## Scimp – SLP adapter and CSK-interacting membrane protein in Mus musculus

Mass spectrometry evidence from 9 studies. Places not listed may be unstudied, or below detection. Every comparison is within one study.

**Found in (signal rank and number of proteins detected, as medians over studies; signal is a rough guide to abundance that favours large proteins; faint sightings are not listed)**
• liver-recruited macrophages	rank 1200 of 4600 (1 study)
• spinal cord macrophages	rank 2700 of 8400 (1 study)
• alveolar macrophages	rank 2300 of 4000 (1 study)
• BV-2 cells	rank 4200 of 8100 (1 study)

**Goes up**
• splenic B cells from Cd23-cre mice activated for 24 h on CD40L-expressing feeder cells with IL-4 | Eif4a1 knockout vs wild type | 3-fold (n=3)
• splenic follicular B cells from mice, sorted and activated in culture with anti-IgM and IL-4 for 24 h | Myc knockout vs control | 1.8-fold (n=3)
• splenic CD23+ B cells from mice, purified and stimulated in vitro | TLR9 ligand added vs none, in wild-type B cells stimulated with anti-IgM and anti-CD40 | 2.4-fold (n=4)
• splenic CD23+ B cells from mice, purified and stimulated in vitro | TLR9 ligand added vs none, in Rock1 knockout B cells stimulated with anti-IgM and anti-CD40 | 2.6-fold (n=4)
• membrane fraction of bone marrow cells from INR leukemic mice co-cultured with bone marrow endothelial cells | Compound 27 Elovl1 inhibitor (7 days) vs vehicle | 2.1-fold (n=3)
• phagosomes isolated from RAW264.7 mouse macrophages | IFN-γ activation vs resting | quantified only in IFN-γ (n=3)

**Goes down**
• primary B cells from mouse lymph nodes, activated in culture | LPS + IL-4 stimulation vs naive | 2.7-fold (n=3)
• CD19+ B cells sorted from lymph nodes of adult C57BL/6 mice | LPS and IL-4 (24 h) vs naive | 2.5-fold (n=3)
• B cells purified from lymph nodes of adult C57BL/6 mice | anti-IgM (40 h) vs naive | 7.1-fold (n=3)
• B cells purified from lymph nodes of adult C57BL/6 mice | anti-IgM + anti-CD40 (40 h) vs naive | 7.8-fold (n=3)